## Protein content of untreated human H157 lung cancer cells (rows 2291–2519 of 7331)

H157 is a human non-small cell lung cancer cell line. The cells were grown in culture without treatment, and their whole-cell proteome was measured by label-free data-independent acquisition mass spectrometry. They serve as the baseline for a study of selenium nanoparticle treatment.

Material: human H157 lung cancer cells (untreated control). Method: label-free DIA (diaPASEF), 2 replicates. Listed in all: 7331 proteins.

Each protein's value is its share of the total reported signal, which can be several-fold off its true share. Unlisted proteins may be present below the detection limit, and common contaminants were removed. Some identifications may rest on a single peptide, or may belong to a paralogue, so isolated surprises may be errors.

| Rank | Gene name | Protein | Amount (ppm) |
| --- | --- | --- | --- |
| 2291 | CELF1 | CUGBP Elav-like family member 1 | 73 |
| 2292 | SCRN1 | Secernin-1 | 73 |
| 2293 | GAPVD1 | GTPase-activating protein and VPS9 domain-containing protein 1 | 73 |
| 2294 | NRBP1 | Nuclear receptor-binding protein | 73 |
| 2295 | UTP3 | Something about silencing protein 10 | 73 |
| 2296 | TOMM34 | Mitochondrial import receptor subunit TOM34 | 73 |
| 2297 | SMIM20 | Small integral membrane protein 20 | 73 |
| 2298 | AP1S2 | AP-1 complex subunit sigma-2 | 73 |
| 2299 | RAB8A | Ras-related protein Rab-8A | 73 |
| 2300 | MVD | Diphosphomevalonate decarboxylase | 73 |
| 2301 | TGOLN2 | Trans-Golgi network integral membrane protein 2 | 73 |
| 2302 | NFU1 | NFU1 iron-sulfur cluster scaffold homolog, mitochondrial | 73 |
| 2303 | ITGB5 | Integrin beta-5 | 73 |
| 2304 | EXOC7 | Exocyst complex component 7 | 73 |
| 2305 | CFDP1 | Craniofacial development protein 1 | 73 |
| 2306 | RHOT1 | Mitochondrial Rho GTPase 1 | 73 |
| 2307 | TOR1AIP2 | Torsin-1A-interacting protein 2 | 73 |
| 2308 | MFSD1 | Lysosomal dipeptide transporter MFSD1 | 73 |
| 2309 | CNN2 | Calponin-2 | 73 |
| 2310 | IK | Protein Red | 73 |
| 2311 | ALDH4A1 | Delta-1-pyrroline-5-carboxylate dehydrogenase, mitochondrial | 73 |
| 2312 | NUP54 | Nucleoporin p54 | 73 |
| 2313 | FBXL18 | F-box/LRR-repeat protein 18 | 73 |
| 2314 | FAF1 | FAS-associated factor 1 | 73 |
| 2315 | LMF2 | Lipase maturation factor 2 | 73 |
| 2316 | PAPSS2 | Bifunctional 3'-phosphoadenosine 5'-phosphosulfate synthase 2 | 73 |
| 2317 | GTF2A1 | Transcription initiation factor IIA subunit 1 | 73 |
| 2318 | STX5 | Syntaxin-5 | 72 |
| 2319 | RBM42 | RNA-binding protein 42 | 72 |
| 2320 | CDC27 | Cell division cycle protein 27 homolog | 72 |
| 2321 | CASP6 | Caspase-6 | 72 |
| 2322 | METTL16 | RNA N(6)-adenosine-methyltransferase METTL16 | 72 |
| 2323 | COMT | Catechol O-methyltransferase | 72 |
| 2324 | CETN2 | Centrin-2 | 72 |
| 2325 | RNF149 | E3 ubiquitin-protein ligase RNF149 | 72 |
| 2326 | OPA3 | Optic atrophy 3 protein | 72 |
| 2327 | SLC12A2 | Solute carrier family 12 member 2 | 72 |
| 2328 | HAX1 | HCLS1-associated protein X-1 | 72 |
| 2329 | DPP9 | Dipeptidyl peptidase 9 | 72 |
| 2330 | WDR36 | WD repeat-containing protein 36 | 72 |
| 2331 | NDUFAF3 | NADH dehydrogenase [ubiquinone] 1 alpha subcomplex assembly factor 3 | 72 |
| 2332 | PRKAR2A | cAMP-dependent protein kinase type II-alpha regulatory subunit | 71 |
| 2333 | GRAMD1A | Protein Aster-A | 71 |
| 2334 | TCEAL4 | Transcription elongation factor A protein-like 4 | 71 |
| 2335 | GSTZ1 | Maleylacetoacetate isomerase | 71 |
| 2336 | C17orf75 | Protein Njmu-R1 | 71 |
| 2337 | HEXIM1 | Protein HEXIM1 | 71 |
| 2338 | RPL22L1 | Ribosomal protein eL22-like | 71 |
| 2339 | SMAP1 | Stromal membrane-associated protein 1 | 71 |
| 2340 | CPSF1 | Cleavage and polyadenylation specificity factor subunit 1 | 71 |
| 2341 | NIP7 | 60S ribosome subunit biogenesis protein NIP7 homolog | 71 |
| 2342 | NHLRC2 | NHL repeat-containing protein 2 | 71 |
| 2343 | SGTA | Small glutamine-rich tetratricopeptide repeat-containing protein alpha | 71 |
| 2344 | PRPF3 | U4/U6 small nuclear ribonucleoprotein Prp3 | 71 |
| 2345 | SWAP70 | Switch-associated protein 70 | 71 |
| 2346 | TMEM214 | Transmembrane protein 214 | 71 |
| 2347 | MPRIP | Myosin phosphatase Rho-interacting protein | 71 |
| 2348 | UTP18 | U3 small nucleolar RNA-associated protein 18 homolog | 71 |
| 2349 | PIN1 | Peptidyl-prolyl cis-trans isomerase NIMA-interacting 1 | 71 |
| 2350 | EHD4 | EH domain-containing protein 4 | 71 |
| 2351 | RSL24D1 | Probable ribosome biogenesis protein RLP24 | 71 |
| 2352 | ACAD9 | Complex I assembly factor ACAD9, mitochondrial | 71 |
| 2353 | CD2BP2 | CD2 antigen cytoplasmic tail-binding protein 2 | 71 |
| 2354 | RCL1 | RNA 3'-terminal phosphate cyclase-like protein | 71 |
| 2355 | COMMD8 | COMM domain-containing protein 8 | 71 |
| 2356 | SERINC1 | Serine incorporator 1 | 71 |
| 2357 | PARVA | Alpha-parvin | 71 |
| 2358 | MRPL13 | Large ribosomal subunit protein uL13m | 71 |
| 2359 | TIPRL | TIP41-like protein | 71 |
| 2360 | TRIP6 | Thyroid receptor-interacting protein 6 | 71 |
| 2361 | FAT1 | Protocadherin Fat 1 | 71 |
| 2362 | PIGU | GPI-anchor transamidase component PIGU | 71 |
| 2363 | PITPNA | Phosphatidylinositol transfer protein alpha isoform | 71 |
| 2364 | MYO18A | Unconventional myosin-XVIIIa | 71 |
| 2365 | STMN2 | Stathmin-2 | 71 |
| 2366 | CIAO1 | Probable cytosolic iron-sulfur protein assembly protein CIAO1 | 71 |
| 2367 | SRPK2 | SRSF protein kinase 2 | 71 |
| 2368 | NECTIN2 | Nectin-2 | 70 |
| 2369 | IMPDH1 | Inosine-5'-monophosphate dehydrogenase 1 | 70 |
| 2370 | SNX9 | Sorting nexin-9 | 70 |
| 2371 | GDAP1 | Ganglioside-induced differentiation-associated protein 1 | 70 |
| 2372 | HARS2 | Histidine--tRNA ligase, mitochondrial | 70 |
| 2373 | LIMCH1 | LIM and calponin homology domains-containing protein 1 | 70 |
| 2374 | TBC1D2 | TBC1 domain family member 2A | 70 |
| 2375 | ARHGEF2 | Rho guanine nucleotide exchange factor 2 | 70 |
| 2376 | HERC4 | Probable E3 ubiquitin-protein ligase HERC4 | 70 |
| 2377 | NUP43 | Nucleoporin Nup43 | 70 |
| 2378 | TOR1A | Torsin-1A | 70 |
| 2379 | ARMC10 | Armadillo repeat-containing protein 10 | 70 |
| 2380 | PPAN | Suppressor of SWI4 1 homolog | 70 |
| 2381 | KPNA3 | Importin subunit alpha-4 | 70 |
| 2382 | HCFC1 | Host cell factor 1 | 70 |
| 2383 | POLR2D | DNA-directed RNA polymerase II subunit RPB4 | 70 |
| 2384 | TOMM6 | Mitochondrial import receptor subunit TOM6 homolog | 70 |
| 2385 | RIDA | 2-iminobutanoate/2-iminopropanoate deaminase | 70 |
| 2386 | CTNNA2 | Catenin alpha-2 | 70 |
| 2387 | MIA2 | Melanoma inhibitory activity protein 2 | 70 |
| 2388 | RIC8A | Chaperone Ric-8A | 70 |
| 2389 | LAMTOR2 | Ragulator complex protein LAMTOR2 | 70 |
| 2390 | NDUFA6 | NADH dehydrogenase [ubiquinone] 1 alpha subcomplex subunit 6 | 70 |
| 2391 | ITGA5 | Integrin alpha-5 | 70 |
| 2392 | XPNPEP3 | Xaa-Pro aminopeptidase 3 | 70 |
| 2393 | LPCAT1 | Lysophosphatidylcholine acyltransferase 1 | 70 |
| 2394 | AK4 | Adenylate kinase 4, mitochondrial | 69 |
| 2395 | NOLC1 | Nucleolar and coiled-body phosphoprotein 1 | 69 |
| 2396 | PTCD3 | Small ribosomal subunit protein mS39 | 69 |
| 2397 | SPINT2 | Kunitz-type protease inhibitor 2 | 69 |
| 2398 | CHMP1B | Charged multivesicular body protein 1b | 69 |
| 2399 | EIF2B2 | Translation initiation factor eIF2B subunit beta | 69 |
| 2400 | RAP2B | Ras-related protein Rap-2b | 69 |
| 2401 | RWDD1 | RWD domain-containing protein 1 | 69 |
| 2402 | PSPC1 | Paraspeckle component 1 | 69 |
| 2403 | DERL2 | Derlin-2 | 69 |
| 2404 | UBL4A | Ubiquitin-like protein 4A | 69 |
| 2405 | MYCBP | c-Myc-binding protein | 69 |
| 2406 | ABCF3 | ATP-binding cassette sub-family F member 3 | 69 |
| 2407 | OSBPL9 | Oxysterol-binding protein-related protein 9 | 69 |
| 2408 | SLC31A1 | High affinity copper uptake protein 1 | 69 |
| 2409 | KLC2 | Kinesin light chain 2 | 69 |
| 2410 | AGPAT2 | 1-acyl-sn-glycerol-3-phosphate acyltransferase beta | 69 |
| 2411 | PTGR2 | Prostaglandin reductase 2 | 69 |
| 2412 | SRA1 | Steroid receptor RNA activator 1 | 69 |
| 2413 | LCMT1 | Leucine carboxyl methyltransferase 1 | 69 |
| 2414 | MAK16 | Protein MAK16 homolog | 69 |
| 2415 | SMNDC1 | Survival of motor neuron-related-splicing factor 30 | 69 |
| 2416 | CHMP1A | Charged multivesicular body protein 1a | 69 |
| 2417 | GOLGA3 | Golgin subfamily A member 3 | 69 |
| 2418 | PARP4 | Protein mono-ADP-ribosyltransferase PARP4 | 69 |
| 2419 | TRIAP1 | TP53-regulated inhibitor of apoptosis 1 | 69 |
| 2420 | NAE1 | NEDD8-activating enzyme E1 regulatory subunit | 69 |
| 2421 | NFYB | Nuclear transcription factor Y subunit beta | 69 |
| 2422 | SLC49A4 | Solute carrier family 49 member 4 | 69 |
| 2423 | GIGYF2 | GRB10-interacting GYF protein 2 | 68 |
| 2424 | RTCA | RNA 3'-terminal phosphate cyclase | 68 |
| 2425 | DDX52 | Probable ATP-dependent RNA helicase DDX52 | 68 |
| 2426 | ZNRD2 | Protein ZNRD2 | 68 |
| 2427 | HSDL1 | Inactive hydroxysteroid dehydrogenase-like protein 1 | 68 |
| 2428 | PLOD1 | Procollagen-lysine,2-oxoglutarate 5-dioxygenase 1 | 68 |
| 2429 | CDC26 | Anaphase-promoting complex subunit CDC26 | 68 |
| 2430 | PPP1CC | Serine/threonine-protein phosphatase PP1-gamma catalytic subunit | 68 |
| 2431 | DDX24 | ATP-dependent RNA helicase DDX24 | 68 |
| 2432 | DENND10 | DENN domain-containing protein 10 | 68 |
| 2433 | CYTH1 | Cytohesin-1 | 68 |
| 2434 | SMC2 | Structural maintenance of chromosomes protein 2 | 68 |
| 2435 | RAB3GAP2 | Rab3 GTPase-activating protein non-catalytic subunit | 68 |
| 2436 | NDUFAF4 | NADH dehydrogenase [ubiquinone] 1 alpha subcomplex assembly factor 4 | 68 |
| 2437 | PCMTD1 | Protein-L-isoaspartate O-methyltransferase domain-containing protein 1 | 68 |
| 2438 | TP53RK | EKC/KEOPS complex subunit TP53RK | 68 |
| 2439 | GRAMD1C | Protein Aster-C | 68 |
| 2440 | TIMM29 | Mitochondrial import inner membrane translocase subunit Tim29 | 68 |
| 2441 | JMJD6 | Bifunctional arginine demethylase and lysyl-hydroxylase JMJD6 | 68 |
| 2442 | CTNNBL1 | Beta-catenin-like protein 1 | 68 |
| 2443 | ENY2 | Transcription and mRNA export factor ENY2 | 68 |
| 2444 | PCCB | Propionyl-CoA carboxylase beta chain, mitochondrial | 68 |
| 2445 | WDR75 | WD repeat-containing protein 75 | 68 |
| 2446 | DHX37 | Probable ATP-dependent RNA helicase DHX37 | 68 |
| 2447 | LARP7 | La-related protein 7 | 68 |
| 2448 | EPB41L2 | Band 4.1-like protein 2 | 68 |
| 2449 | RDH14 | Retinol dehydrogenase 14 | 68 |
| 2450 | NXN | Nucleoredoxin | 68 |
| 2451 | MAP3K20 | Mitogen-activated protein kinase kinase kinase 20 | 67 |
| 2452 | CTR9 | RNA polymerase-associated protein CTR9 homolog | 67 |
| 2453 | NRP1 | Neuropilin-1 | 67 |
| 2454 | DDRGK1 | DDRGK domain-containing protein 1 | 67 |
| 2455 | SEL1L | Protein sel-1 homolog 1 | 67 |
| 2456 | NUP62 | Nuclear pore glycoprotein p62 | 67 |
| 2457 | ZNF326 | DBIRD complex subunit ZNF326 | 67 |
| 2458 | TACC1 | Transforming acidic coiled-coil-containing protein 1 | 67 |
| 2459 | TOM1 | Target of Myb1 membrane trafficking protein | 67 |
| 2460 | ITGA6 | Integrin alpha-6 | 67 |
| 2461 | TPP1 | Tripeptidyl-peptidase 1 | 67 |
| 2462 | DHX29 | ATP-dependent RNA helicase DHX29 | 67 |
| 2463 | NAA20 | N-alpha-acetyltransferase 20 | 67 |
| 2464 | AQR | RNA helicase aquarius | 67 |
| 2465 | POP7 | Ribonuclease P protein subunit p20 | 67 |
| 2466 | CALCOCO2 | Calcium-binding and coiled-coil domain-containing protein 2 | 67 |
| 2467 | SLC35B1 | Solute carrier family 35 member B1 | 67 |
| 2468 | PDF | Peptide deformylase, mitochondrial | 67 |
| 2469 | KIF2A | Kinesin-like protein KIF2A | 67 |
| 2470 | AGFG1 | Arf-GAP domain and FG repeat-containing protein 1 | 67 |
| 2471 | PUDP | Pseudouridine-5'-phosphatase | 66 |
| 2472 | SART1 | U4/U6.U5 tri-snRNP-associated protein 1 | 66 |
| 2473 | ENO3 | Beta-enolase | 66 |
| 2474 | NKRF | NF-kappa-B-repressing factor | 66 |
| 2475 | UTP14A | U3 small nucleolar RNA-associated protein 14 homolog A | 66 |
| 2476 | QKI | KH domain-containing RNA-binding protein QKI | 66 |
| 2477 | TCAF1 | TRPM8 channel-associated factor 1 | 66 |
| 2478 | IFI35 | Interferon-induced 35 kDa protein | 66 |
| 2479 | HLA-B | HLA class I histocompatibility antigen, B alpha chain | 66 |
| 2480 | RABL6 | Rab-like protein 6 | 66 |
| 2481 | UXT | Protein UXT | 66 |
| 2482 | UBA3 | NEDD8-activating enzyme E1 catalytic subunit | 66 |
| 2483 | VPS28 | Vacuolar protein sorting-associated protein 28 homolog | 66 |
| 2484 | THG1L | Probable tRNA(His) guanylyltransferase | 66 |
| 2485 | ARL2BP | ADP-ribosylation factor-like protein 2-binding protein | 66 |
| 2486 | ELMOD2 | ELMO domain-containing protein 2 | 66 |
| 2487 | RAB22A | Ras-related protein Rab-22A | 66 |
| 2488 | SMAD2 | Mothers against decapentaplegic homolog 2 | 66 |
| 2489 | EPS8 | Epidermal growth factor receptor kinase substrate 8 | 66 |
| 2490 | CDC23 | Cell division cycle protein 23 homolog | 66 |
| 2491 | SLC16A1 | Monocarboxylate transporter 1 | 66 |
| 2492 | NUP155 | Nuclear pore complex protein Nup155 | 66 |
| 2493 | METAP1 | Methionine aminopeptidase 1 | 66 |
| 2494 | ENAH | Protein enabled homolog | 66 |
| 2495 | TPP2 | Tripeptidyl-peptidase 2 | 66 |
| 2496 | STK26 | Serine/threonine-protein kinase 26 | 65 |
| 2497 | BORCS5 | BLOC-1-related complex subunit 5 | 65 |
| 2498 | IRF2BP2 | Interferon regulatory factor 2-binding protein 2 | 65 |
| 2499 | ITPRIP | Inositol 1,4,5-trisphosphate receptor-interacting protein | 65 |
| 2500 | NME4 | Nucleoside diphosphate kinase, mitochondrial | 65 |
| 2501 | TRPM7 | Transient receptor potential cation channel subfamily M member 7 | 65 |
| 2502 | SAP30BP | SAP30-binding protein | 65 |
| 2503 | UBE2G1 | Ubiquitin-conjugating enzyme E2 G1 | 65 |
| 2504 | PAPSS1 | Bifunctional 3'-phosphoadenosine 5'-phosphosulfate synthase 1 | 65 |
| 2505 | CDC16 | Cell division cycle protein 16 homolog | 65 |
| 2506 | DDX10 | Probable ATP-dependent RNA helicase DDX10 | 65 |
| 2507 | ZNF622 | Cytoplasmic 60S subunit biogenesis factor ZNF622 | 65 |
| 2508 | BRIX1 | Ribosome biogenesis protein BRX1 homolog | 65 |
| 2509 | SKIC2 | Superkiller complex protein 2 | 65 |
| 2510 | BTF3L4 | Transcription factor BTF3 homolog 4 | 65 |
| 2511 | PM20D2 | Xaa-Arg dipeptidase | 64 |
| 2512 | SNAP23 | Synaptosomal-associated protein 23 | 64 |
| 2513 | GLE1 | mRNA export factor GLE1 | 64 |
| 2514 | EPN1 | Epsin-1 | 64 |
| 2515 | EXOSC1 | Exosome complex component CSL4 | 64 |
| 2516 | PHF6 | PHD finger protein 6 | 64 |
| 2517 | ANXA8L1 | Annexin A8-like protein 1 | 64 |
| 2518 | MRPL49 | Large ribosomal subunit protein mL49 | 64 |
| 2519 | SLC35A2 | UDP-galactose translocator | 64 |